**Escherichia coli UDP-N-acetyl-D-mannosaminuronic acid transferase (wecG)**

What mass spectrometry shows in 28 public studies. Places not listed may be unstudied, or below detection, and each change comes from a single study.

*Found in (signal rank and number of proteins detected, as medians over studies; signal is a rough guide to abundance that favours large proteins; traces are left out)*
- biofilm | no. 880 of 2400 (1 study)
- cultured cells (Escherichia coli with Piromyces finnis) | no. 820 of 1600 (1 study)
- cultured cells (Escherichia coli with Escherichia virus T7) | no. 1200 of 2700 (1 study)
- cultured cells | no. 1100 of 2000 (20 studies, middle half 980 to 1400)

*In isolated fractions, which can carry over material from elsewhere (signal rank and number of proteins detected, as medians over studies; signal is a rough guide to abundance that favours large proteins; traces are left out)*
- cultured cells, membrane vesicles, gradient fraction 4 | no. 140 of 2000 (1 study)
- cultured cells, membrane vesicles, gradient fraction 5 | no. 160 of 2000 (1 study)
- cultured cells, membrane vesicles, gradient fraction 3 | no. 160 of 1600 (1 study)
- cultured cells, membrane vesicles, gradient fraction 6 | no. 210 of 2000 (1 study)
- cultured cells, membranes | no. 250 of 2000 (1 study)
- cultured cells, membrane vesicles, gradient fraction 7 | no. 290 of 2000 (1 study)
- cultured cells, membrane vesicles, gradient fraction 11 | no. 310 of 1900 (1 study)
- cultured cells, Tris/Triton X-100-soluble fraction | no. 210 of 820 (1 study)
- cultured cells, membrane vesicles, gradient fraction 8 | no. 410 of 2000 (1 study)

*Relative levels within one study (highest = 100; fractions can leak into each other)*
- fractions of cultured cells: membrane vesicles, gradient fraction 4 100, membrane vesicles, gradient fraction 3 87, membrane vesicles, gradient fraction 5 84, membrane vesicles, gradient fraction 6 65, down to membrane vesicles, gradient fraction 8 37
- fractions of cultured cells: Tris/Triton X-100-soluble fraction 100, Tris/SDS-soluble fraction 28

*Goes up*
- periplasmic hGH production (DsbA signal peptide) vs empty vector, in Escherichia coli W3110 Δrha cells carrying a rhamnose-inducible expression vector, grown in LB: quantified only in DsbA-hGH (n=3)
- 90 min outgrowth vs stationary phase (0 min), in Escherichia coli K-12 cells growing in LB: 8.5× (n=2)
- 5x rnpA49 amplification vs rnpA49 parent, both at 30 C, in Escherichia coli K-12 MG1655 cultures: 1.5× (n=2)
- 5x rnpA49 amplification vs rnpA49 parent, both at 40 C, in Escherichia coli K-12 MG1655 cultures: 1.4× (n=2)
- glucose plus casamino acids vs glucose only, wild type, in Escherichia coli BW25113 cells grown in M9 minimal medium: 1.8× (n=3)

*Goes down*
- early stationary phase vs exponential phase, in Escherichia coli K-12 DH5α cells grown in M9LB medium: 1.3× (n=3)
- reduced CM-AMP1 (sub-lethal) vs untreated, in Escherichia coli K-12 cultures: 2.8× (n=5)

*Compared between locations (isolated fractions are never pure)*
- Tris/Triton X-100-soluble fraction vs Tris-soluble fraction, in Escherichia coli K-12 MG1655 cells grown in LB to early stationary phase: quantified only in Triton-soluble (n=3)
- Tris/SDS-soluble fraction vs Tris-soluble fraction, in Escherichia coli K-12 MG1655 cells grown in LB to early stationary phase: quantified only in SDS-soluble (n=3)